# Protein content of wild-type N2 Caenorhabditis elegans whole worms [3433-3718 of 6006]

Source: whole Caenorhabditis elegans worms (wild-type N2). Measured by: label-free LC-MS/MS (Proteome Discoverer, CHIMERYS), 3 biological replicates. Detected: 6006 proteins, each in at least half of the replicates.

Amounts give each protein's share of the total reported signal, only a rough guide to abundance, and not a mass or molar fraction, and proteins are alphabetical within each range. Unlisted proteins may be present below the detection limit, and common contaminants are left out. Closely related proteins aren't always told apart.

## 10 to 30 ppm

| Gene | Accession | Protein |
| --- | --- | --- |
| aars-1 | Q23122 | Alanine--tRNA ligase, mitochondrial |
| apd-3 | O16637 | AP-3 complex subunit delta |
| capg-1 | G5EFJ4 | Condensin complex subunit capg-1 |
| CELE_F07F6.8 | Q8WQF7 | Apolipoprotein L3-like |
| CELE_F57B10.8 | O44734 | Activator of basal transcription 1 |
| CELE_K06A9.1 | Q8IFX6 | VWFA domain-containing protein |
| CELE_T26E3.4 | O18131 | RWD domain-containing protein |
| CELE_T27E7.1 | O45855 | Secreted protein |
| hcp-6 | Q95Y84 | Condensin-2 complex subunit hcp-6 |
| lnkn-1 | P30639 | Protein linkin |
| nadk-2 | Q9XXI5 | NAD kinase 2, mitochondrial |
| nspg-6 | Q20865 | Nematode Specific Peptide family |
| pdxk-1 | G8JXZ7 | pyridoxal kinase |
| pxmp-4 | P91262 | PeroXisomal Membrane Protein homolog |
| sup-35 | Q9XWK6 | C2H2-type domain-containing protein |

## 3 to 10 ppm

| Gene | Accession | Protein |
| --- | --- | --- |
| aagr-1 | Q19004 | P-type domain-containing protein |
| aakg-1 | A0A1T5HUK9 | AMP-Activated protein Kinase Gamma subunit |
| aat-9 | Q9NA91 | Amino Acid Transporter |
| abt-2 | Q1RS86 | ABC Transporter family |
| acl-6 | Q22949 | Probable glycerol-3-phosphate acyltransferase, mitochondrial |
| adbp-1 | G5EDW1 | Adr-2-binding protein 1 |
| agt-1 | Q9U1Y0 | Methylated-DNA--protein-cysteine methyltransferase |
| asd-2 | D4YW53 | KH domain-containing protein |
| asfl-1 | Q17603 | Probable histone chaperone asf-1-like protein |
| ate-1 | A0A1N7SYQ3 | Arginyl-tRNA--protein transferase 1 |
| B0464.9 | Q9BIB3 | Probable protein phosphatase methylesterase 1 |
| bet-2 | Q20947 | BET (Two bromodomains) family protein |
| bli-3 | O61213 | Dual oxidase 1 |
| bra-2 | O01918 | MYND-type domain-containing protein |
| bud-31 | P34313 | Protein BUD31 homolog |
| C05C8.1 | O16314 | ATP synthase subunit s, mitochondrial |
| C06H2.2 | Q17764 | START domain-containing protein |
| C06H5.6 | G5EDA7 | MFS domain-containing protein |
| C08F8.3 | S6FN37 | Uncharacterized protein |
| C10G8.8 | H2KYP5 | HABP4_PAI-RBP1 domain-containing protein |
| C13B4.1 | A0A486WXC8 | Cytochrome b561 domain-containing protein |
| C16A3.6 | Q18035 | Protein MAK16 homolog |
| C16C2.4 | O17591 | BSD domain-containing protein |
| C18E9.5 | Q18091 | Conserved domain protein |
| C26B2.7 | Q18196 | Cytochrome c oxidase assembly protein COX20, mitochondrial |
| C29F3.7 | O17616 | CUB_2 domain-containing protein |
| C29F7.1 | O17620 | CHK domain-containing protein |
| C31H5.6 | B3WFZ3 | BAAT/acyl-CoA thioester hydrolase protein |
| C44B7.11 | Q18600 | Putative endoplasmic reticulum metallopeptidase 1-B |
| C44C10.9 | A4UVK2 | CX domain-containing protein |
| C45E5.1 | Q18645 | Glycerol-3-phosphate phosphatase |
| C46C2.2 | Q18655 | MFS domain-containing protein |
| C47D12.2 | Q18668 | Dymeclin |
| C49A9.2 | O44154 | Telo_bind domain-containing protein |
| C53D5.5 | Q9N5V4 | Gamma-glutamyltranspeptidase 1 |
| C55A6.3 | P90778 | C-factor |
| cacn-1 | G5EG14 | Splicing factor Cactin |
| cah-6 | O02637 | Carbonic anhydrase |
| cbp-1 | P34545 | Protein cbp-1 |
| ccz-1 | Q9XVL8 | Intu_longin_1 domain-containing protein |
| cdgs-1 | P53439 | Phosphatidate cytidylyltransferase |
| cdl-1 | Q09599 | Histone RNA hairpin-binding protein |
| cdo-1 | Q20893 | Cysteine dioxygenase 1 |
| ced-2 | Q9NHC3 | Cell death abnormality protein 2 |
| ceh-44 | Q8IA98 | Protein CASP |
| CELE_D1086.12 | Q5FC37 | DUF19 domain-containing protein |
| CELE_F08F8.9 | Q95ZV9 | Uncharacterized protein |
| CELE_F09C8.1 | O01300 | Lipase_GDSL domain-containing protein |
| CELE_F10A3.17 | A7LPJ5 | FTH domain-containing protein |
| CELE_F10C1.9 | A0A078BPH9 | Lamin |
| CELE_F10E7.6 | Q19303 | Uncharacterized protein |
| CELE_F13D12.5 | Q19393 | Transmembrane protein |
| CELE_F18H3.4 | Q19580 | Lebercilin domain-containing protein |
| CELE_F25B4.7 | P91270 | ADP/ATP translocase |
| CELE_F26A3.1 | Q93595 | Lipid droplet-associated hydrolase |
| CELE_F29B9.8 | Q9GYI7 | Serpentine Receptor, class T |
| CELE_F32A5.8 | Q95QH4 | NAD(P)-binding protein |
| CELE_F35A5.8 | L8E817 | BAR domain-containing protein |
| CELE_F36D3.4 | O45462 | Major sperm protein |
| CELE_F39G3.3 | O16274 | Histone H3-K79 methyltransferase |
| CELE_F41E6.12 | O16465 | DUF19 domain-containing protein |
| CELE_F44E2.10 | Q95QG1 | Malectin domain-containing protein |
| CELE_F45F2.9 | E1B6Q7 | 5'-deoxynucleotidase HDDC2 |
| CELE_F52B5.3 | Q20644 | ATP-dependent RNA helicase DHX36 |
| CELE_F53B6.4 | Q9XVN1 | Major sperm protein |
| CELE_H35B03.1 | Q9TYZ4 | START domain-containing protein |
| CELE_K01A2.5 | Q9TZ58 | AB hydrolase-1 domain-containing protein |
| CELE_K01D12.15 | G5EF90 | DNA-binding protein |
| CELE_K04A8.1 | Q94259 | DUF268 domain-containing protein |
| CELE_K04G2.10 | Q21229 | Uncharacterized protein |
| CELE_R05H10.3 | G5EDL4 | Dot/Icm T4SS effector |
| CELE_R148.4 | H2KZA9 | MARVEL domain-containing protein |
| CELE_T01G5.1 | O18008 | Protein kinase domain-containing protein |
| CELE_T04C9.1 | H2KZV6 | Rho GTPase-activating protein 26 |
| CELE_T22B3.3 | Q22660 | Major sperm protein |
| CELE_T23B3.2 | P91491 | Plasma membrane proteolipid 3 |
| CELE_T23C6.4 | O02040 | Caprin-1_dimer domain-containing protein |
| CELE_T26C5.3 | Q22816 | Acetyl-coenzyme A transporter 1 |
| CELE_T27A10.6 | Q22822 | Uncharacterized protein |
| CELE_T27A3.7 | P91501 | Phorbol-ester/DAG-type domain-containing protein |
| CELE_W09D10.4 | O18183 | Protein phosphatase |
| CELE_Y12A6A.1 | Q9XXJ4 | TPM_phosphatase domain-containing protein |
| CELE_Y39E4B.10 | A0A679L8N0 | Rap-GAP domain-containing protein |
| CELE_Y45F3A.9 | Q9XWY8 | SpoU_sub_bind domain-containing protein |
| CELE_Y48A5A.3 | G4SP89 | Mitochondrial protein M19 |
| CELE_Y48A6C.4 | Q9XWK5 | Ipi1_N domain-containing protein |
| CELE_Y49E10.21 | E1B6W2 | RAD50-interacting protein 1 |
| CELE_Y51H4A.15 | Q2HQJ8 | Pre-rRNA-processing protein TSR2 homolog |
| CELE_Y53C10A.6 | Q9XW51 | Uncharacterized protein |
| CELE_Y53F4B.14 | Q9NAA4 | Protein PET100 homolog, mitochondrial |
| CELE_Y54E10BR.3 | Q9N3D1 | RING-type E3 ubiquitin transferase |
| CELE_Y57G11C.40 | Q7YTI7 | DUF19 domain-containing protein |
| CELE_Y57G11C.9 | Q9U202 | RRM domain-containing protein |
| CELE_Y62E10A.13 | A0A061ACK7 | phosphoserine phosphatase |
| CELE_Y71H2B.2 | Q9N4E8 | Phosphorylated adapter RNA export protein |
| CELE_Y73F8A.27 | Q9NA32 | 2Fe-2S ferredoxin-type domain-containing protein |
| CELE_Y75B8A.25 | Q9XW62 | RanBD1 domain-containing protein |
| CELE_Y77E11A.7 | U4PRS4 | Dynein heavy chain |
| CELE_ZC328.3 | H2L0J6 | VASt domain-containing protein |
| chin-1 | Q965N4 | CHImaeriN (Rac-GTPase-activating protein) homolog |
| cni-1 | Q22361 | Protein cornichon homolog 1 |
| col-101 | O45105 | Col_cuticle_N domain-containing protein |
| cpi-1 | G5EDZ9 | Cystatin cpi-1 |
| cpsf-1 | Q9N4C2 | Probable cleavage and polyadenylation specificity factor subunit 1 |
| cup-5 | Q8WSP3 | PKD_channel domain-containing protein |
| cutc-1 | P34630 | Copper homeostasis protein cutC homolog |
| cwf-19L1 | O16216 | CWF19-like protein 1 homolog |
| cyk-7 | P34325 | Cytokinesis defective protein 7 |
| cyn-16 | Q9XXI7 | PPIase cyclophilin-type domain-containing protein |
| cytb-5.1 | Q93315 | Cytochrome b5 heme-binding domain-containing protein |
| D2005.3 | Q93408 | Uncharacterized protein D2005.3 |
| dct-6 | Q09313 | Protein dct-6 |
| div-1 | Q21625 | DNA polymerase alpha subunit B |
| dnj-21 | P91454 | Mitochondrial import inner membrane translocase subunit TIM14 |
| eat-17 | S6F527 | Rab GTPase-activating protein eat-17 |
| efk-1 | O01991 | Eukaryotic elongation factor 2 kinase |
| efr-3 | Q09263 | Protein EFR3 homolog |
| egl-8 | A0A0K3AXH8 | Phosphoinositide phospholipase C |
| emb-27 | G5EG38 | Cell division cycle protein 16 homolog |
| endu-1 | Q21109 | Endoribonuclease endu-1 |
| epg-6 | Q86MP3 | Ectopic P granules protein 6 |
| erl-1 | A3QMC6 | Erlin |
| ero-1 | Q7YTU4 | Endoplasmic reticulum oxidoreductin-1 |
| erv-46 | Q93878 | Endoplasmic Reticulum-Golgi Intermediate compartment |
| F10D7.3 | Q19297 | Uncharacterized monothiol glutaredoxin F10D7.3 |
| F32A5.4 | Q19948 | Uncharacterized protein F32A5.4 |
| F37A4.1 | P41879 | Uncharacterized protein F37A4.1 |
| F44B9.5 | P34426 | Lipid droplet-regulating VLDL assembly factor AUP1 homolog |
| F54F2.9 | P34454 | Uncharacterized protein F54F2.9 |
| F57B9.1 | Q20939 | Putative pyridoxamine 5'-phosphate oxidase |
| fbl-1 | A0A061AIV4 | Fibulin-1 |
| flap-1 | Q8MQ17 | FLi1-Associated Protein homolog |
| frm-4 | Q95Q79 | FERM domain-containing protein |
| fubl-3 | Q9BLA0 | K Homology domain-containing protein |
| fusm-2 | Q95Y73 | Mitochondrial elongation factor G2 |
| fut-3 | G5EFP5 | Alpha-(1,3)-fucosyltransferase fut-3 |
| gcy-28 | Q86GV3 | Receptor-type guanylate cyclase gcy-28 |
| glf-1 | G5ECS4 | Amino_oxidase domain-containing protein |
| gly-3 | P34678 | Polypeptide N-acetylgalactosaminyltransferase 3 |
| gly-9 | Q9U2C4 | Probable N-acetylgalactosaminyltransferase 9 |
| gpaa-1 | Q95X60 | GlycosylPhosphatidylinositol Anchor Attachment 1 homolog |
| gpch-1 | Q21827 | G patch domain-containing protein 1 homolog |
| grl-15 | Q9XW83 | Ground-like domain-containing protein |
| gtf-2e1 | G5EG49 | TFIIE-alpha protein |
| hda-3 | G5ECH0 | Histone deacetylase |
| him-10 | Q21952 | Kinetochore protein Nuf2 homolog |
| hlb-1 | Q94071 | Liprin-beta homolog |
| hpo-11 | G5ED17 | Protein kinase domain-containing protein |
| htp-1 | Q20305 | HORMA domain-containing protein |
| hyl-2 | Q7Z139 | Ceramide synthase hyl-2 |
| iglr-2 | P34595 | Immunoglobulin domain and leucine-rich repeat-containing protein 2 |
| ina-1 | Q03600 | Integrin alpha ina-1 |
| ints-5 | Q9U267 | INTegrator complex Subunit homolog |
| ints-8 | H2KML7 | INTegrator complex Subunit homolog |
| inx-17 | O61788 | Innexin-17 |
| inx-9 | Q23594 | Innexin |
| irg-1 | O16327 | Protein irg-1 |
| itr-1 | Q9Y0A1 | Inositol 1,4,5-trisphosphate receptor itr-1 |
| jmjd-5 | Q17765 | Glucosamine 6-phosphate N-acetyltransferase |
| kcc-2 | H2KZC3 | K+/Cl- Cotransporter |
| lact-9 | O62481 | Beta-lactamase domain-containing protein |
| let-526 | J7SA49 | ARID domain-containing protein |
| lin-24 | Q17410 | CABIT domain-containing protein |
| lin-26 | Q27355 | Transcription factor lin-26 |
| lin-38 | O45950 | C2H2-type domain-containing protein |
| lnp-1 | Q17667 | Endoplasmic reticulum junction formation protein lunapark-1 |
| lron-8 | Q9N5D7 | LRRCT domain-containing protein |
| luc-7l3 | Q8ITY5 | LUC7 related splicing factor homolog |
| map-1 | Q965Y1 | Methionine aminopeptidase |
| mau-2 | O17581 | Maternal uncoordinated protein 2 |
| mcd-1 | B7FAS0 | Modifier of cell death |
| mel-11 | G5ECD7 | PRKG1_interact domain-containing protein |
| mff-2 | P91344 | Mitochondrial fission factor |
| mig-22 | P45895 | Chondroitin sulfate synthase mig-22 |
| mip-1 | Q18509 | Meg-3 Interacting Protein |
| mlst-8 | P91040 | Target of rapamycin complex subunit lst8 |
| mmab-1 | Q18218 | Corrinoid adenosyltransferase |
| mob-4 | P34349 | MOB-like protein phocein |
| mog-1 | P34498 | Probable pre-mRNA-splicing factor ATP-dependent RNA helicase mog-1 |
| mpst-6 | G5ECA0 | MercaptoPyruvate SulfurTransferase homolog |
| mrp-2 | Q20943 | Multidrug resistance-associated protein 1 |
| mrp-3 | Q19048 | ABC transmembrane type-1 domain-containing protein |
| mrpl-30 | Q9UA63 | Mitochondrial Ribosomal Protein, Large |
| mrpl-49 | Q21939 | Large ribosomal subunit protein mL49 |
| mrps-33 | Q19685 | Mitochondrial Ribosomal Protein, Small |
| nas-37 | Q93243 | Zinc metalloproteinase nas-37 |
| natb-1 | Q965S3 | N-acetyltransferase domain-containing protein |
| natc-3 | Q9BL76 | Sm domain-containing protein |
| ndx-9 | Q19427 | NAD-capped RNA hydrolase ndx-9 |
| nepr-1 | A5PEW7 | Transmembrane protein 188 |
| nlp-24 | Q20011 | Neuropeptide-Like Protein |
| npp-27 | Q9GYR0 | C3HC-type domain-containing protein |
| nrde-2 | G5EG51 | Nuclear exosome regulator NRDE2 |
| oxy-5 | A7DT45 | Uncharacterized protein |
| panl-3 | P34653 | PAN2-PAN3 deadenylation complex subunit PAN3 |
| pch-2 | Q09535 | Putative pachytene checkpoint protein 2 |
| pdpr-1 | Q9U300 | Pyruvate Dehydrogenase Phosphatase Regulatory subunit |
| pho-14 | O17373 | Intestinal acid PHOsphatase |
| pigt-1 | Q19518 | PhosphatidylInositol Glycan anchor biosynthesis class T |
| pir-1 | Q22707 | RNA/RNP complex-1-interacting phosphatase homolog |
| pkc-3 | Q19266 | Protein kinase C-like 3 |
| pkn-1 | A0A4V0ILM7 | protein kinase C |
| plpp-1.3 | Q19403 | AcidPPc domain-containing protein |
| popl-1 | Q11188 | Ribonucleases P/MRP protein subunit popl-1 |
| pqn-24 | O01876 | Prion-like-(Q/N-rich)-domain-bearing protein |
| pqn-83 | Q9U2K1 | CX domain-containing protein |
| prcc-1 | Q18535 | Proline Rich mitotic Checkpoint Control factor homolog |
| prx-19 | P34453 | Putative peroxisomal biogenesis factor 19 |
| prx-3 | Q18028 | Peroxisomal assembly protein PEX3 |
| R09E10.5 | Q21874 | Uncharacterized protein R09E10.5 |
| rabn-5 | Q19088 | FYVE-type domain-containing protein |
| rap-2 | O17599 | small monomeric GTPase |
| rbm-12 | Q9U304 | RNA Binding Motif protein homolog |
| rep-1 | Q9BKQ5 | Rab proteins geranylgeranyltransferase component A 1 |
| rfl-1 | Q19360 | NEDD8-activating enzyme E1 catalytic subunit |
| rnh-1.0 | Q21024 | Ribonuclease H1 |
| rnp-1 | Q10667 | RNA-binding protein rnp-1 |
| rpap-2 | P30641 | Putative RNA polymerase II subunit B1 CTD phosphatase rpap-2 |
| rsr-2 | Q9U213 | SRRM2 protein homolog rsr-2 |
| serr-1 | Q93968 | L-serine ammonia-lyase |
| set-29 | Q9BPP1 | SET domain-containing protein |
| set-30 | Q23084 | MYND-type domain-containing protein |
| seu-1 | A9D2P7 | Protein seu-1 |
| sgcb-1 | Q9TZ49 | Beta-sarcoglycan |
| skat-1 | P34479 | Probable amino acid transporter skat-1 |
| snrp-40.2 | O02097 | WD_REPEATS_REGION domain-containing protein |
| snt-1 | Q95QH7 | Synaptotagmin |
| snu-23 | P34670 | Putative zinc finger matrin-type protein snu-23 |
| spp-13 | O17387 | Saposin B-type domain-containing protein |
| spp-3 | Q22336 | Saposin B-type domain-containing protein |
| stau-1 | Q94239 | STAUfen (DsRNA binding protein) homolog |
| syx-18 | O76413 | t-SNARE coiled-coil homology domain-containing protein |
| syx-5 | Q20797 | Putative syntaxin-5 |
| szy-20 | B2D6L4 | SUZ domain-containing protein |
| T09A5.5 | P45965 | Uncharacterized protein T09A5.5 |
| taf-2 | Q9TYN3 | Transcription initiation factor TFIID subunit 2 |
| tag-123 | O17388 | Transmembrane 9 superfamily member |
| tag-281 | Q9U3J3 | Uncharacterized protein |
| tasp-1 | G5EF83 | TASPase homolog |
| tba-8 | P52274 | Tubulin alpha-8 chain |
| tiar-2 | Q9U2F5 | TIA-1/TIAL RNA binding protein homolog |
| tli-1 | Q93565 | ToLlIp homolog |
| tnt-3 | A0A4V6M4Y3 | TropoNin T |
| trpp-11 | A0A131MD37 | Foie-gras_1 domain-containing protein |
| trpp-3 | P34605 | Trafficking protein particle complex subunit 3 homolog |
| trpp-4 | Q20100 | Trafficking protein particle complex subunit |
| ttb-1 | O16991 | Transcription initiation factor IIB |
| tut-1 | O76365 | Cytoplasmic tRNA 2-thiolation protein 1 |
| ubc-14 | Q9U1Q1 | UBC core domain-containing protein |
| ubc-25 | Q93571 | Ubiquitin-conjugating enzyme E2 25 |
| uda-1 | Q9XU84 | Nucleoside-diphosphatase uda-1 |
| ugt-50 | Q22295 | Putative UDP-glucuronosyltransferase ugt-50 |
| ugt-9 | O01617 | glucuronosyltransferase |
| unc-16 | P34609 | JNK-interacting protein |
| unc-25 | G5EDB7 | Glutamic acid decarboxylase |
| usp-50 | G5EBW2 | USP domain-containing protein |
| vab-19 | G5EDN8 | Ankyrin_rpt-contain_dom domain-containing protein |
| vms-1 | P34511 | tRNA endonuclease vms-1 |
| vps-18 | Q23194 | Vacuolar protein sorting-associated protein 18 homolog |
| vps-24 | Q9GYK4 | Related to yeast Vacuolar Protein Sorting factor |
| vps-33.1 | P34260 | Vacuolar protein sorting-associated protein 33A |
| W09C3.4 | P91529 | Probable DNA-directed RNA polymerase III subunit RPC6 |
| xpd-1 | Q9N3L2 | General transcription and DNA repair factor IIH helicase subunit XPD |
| Y17G7B.18 | Q9U2R0 | Probable RNA methyltransferase Y17G7B.18 |
| Y45G12B.2 | Q9N4Y9 | Zinc finger protein-like 1 homolog |
| ZC434.4 | Q23314 | Ribosomal RNA-processing protein 7 homolog |
| zhit-3 | Q23644 | HIT-type domain-containing protein |
| ZK1236.1 | P34617 | Translation factor GUF1 homolog, mitochondrial |
| ZK632.2 | P34648 | Uncharacterized protein ZK632.2 |
| znfx-1 | E9P860 | NFX1-type zinc finger-containing protein 1 homolog |
| zyx-1 | Q9U3F4 | Zyxin |